# Gallus gallus Ubiquitin carboxyl-terminal hydrolase (UCHL5) [F1P541]

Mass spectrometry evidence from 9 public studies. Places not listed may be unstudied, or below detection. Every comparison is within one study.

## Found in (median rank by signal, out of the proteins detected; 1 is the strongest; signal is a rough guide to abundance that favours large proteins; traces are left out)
- midbrain — no. 340 of 5800 (1 study)
- DT40 cells — no. 400 of 5100 (2 studies)
- chondrogenic micromass culture — no. 740 of 5900 (1 study)
- bursa of Fabricius (Gallus gallus with Reticuloendotheliosis virus) — no. 780 of 5600 (1 study)
- brain — no. 840 of 6300 (1 study)
- liver — no. 1400 of 5300 (1 study)
- embryonic fibroblasts — no. 1300 of 2300 (1 study)

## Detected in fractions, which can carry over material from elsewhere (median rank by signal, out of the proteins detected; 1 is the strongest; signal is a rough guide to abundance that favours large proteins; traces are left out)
- DT40 cells, chromatin — no. 870 of 4200 (1 study)

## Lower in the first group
- day 15 vs day 1 of chondrogenic culture, in chondrogenic micromass cultures from chicken embryonic limb bud chondroprogenitor cells: 2.5-fold (n=3)
- day 6 vs day 1 of chondrogenic culture, in chondrogenic micromass cultures from chicken embryonic limb bud chondroprogenitor cells: 6.2-fold (n=3)

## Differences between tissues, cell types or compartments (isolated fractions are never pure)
- migrasomes (collagen) vs cell body, in Gallus gallus embryo cells: 1.4-fold lower (n=3)
- migrasomes (trypsin) vs cell body, in Gallus gallus embryo cells: 1.6-fold lower (n=2)